# TCA cycle intermediates and related acids in brown adipose tissue of sedentary adult female F344 rats

Brown adipose tissue was taken from adult female Fischer 344 rats that served as sedentary controls in an 8-week treadmill endurance training study. The controls were placed on a stationary treadmill on a schedule similar to that of the trained animals. The powdered tissue was analysed with a targeted gas chromatography–mass spectrometry panel of tricarboxylic acid cycle intermediates, lactate and related amino and organic acids, quantified against isotope-labelled internal standards.

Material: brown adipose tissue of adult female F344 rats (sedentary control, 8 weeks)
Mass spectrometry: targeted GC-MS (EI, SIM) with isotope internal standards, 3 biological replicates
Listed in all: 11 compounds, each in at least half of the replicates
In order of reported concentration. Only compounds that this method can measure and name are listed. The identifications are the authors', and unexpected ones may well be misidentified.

Lactic acid
Glutamic acid
Aspartic acid
Malic acid
Citric acid
Fumaric acid
2-Oxoglutaric acid
Succinic acid
Isocitric acid
cis-Aconitic acid
2-Hydroxyglutaric acid

Lactic acid is by far the most abundant analyte, followed by glutamic acid, aspartic acid and malic acid. Among the cycle intermediates, malate, citrate and fumarate exceed succinate, 2-oxoglutarate and isocitrate, with cis-aconitate and 2-hydroxyglutarate lowest. Tissue lactate can rise between dissection and freezing, so its level partly reflects sample handling.